== Plasmodium falciparum PF3D7_0925200 (Ribosomal RNA-processing protein 8) ==

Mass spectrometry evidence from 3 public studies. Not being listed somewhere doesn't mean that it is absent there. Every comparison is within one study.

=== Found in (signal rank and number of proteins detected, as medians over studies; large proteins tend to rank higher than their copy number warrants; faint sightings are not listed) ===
* cultured cells; no. 1700 of 3500 (1 study)
* asexual blood stage (Plasmodium falciparum with Homo sapiens); no. 3300 of 5900 (1 study)
* gametocytes; no. 3000 of 4300 (1 study)

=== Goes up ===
* GID2 knockout vs wild type [Plasmodium falciparum parasites in cultured human red blood cells, whole cell lysate]: 2x (n=5)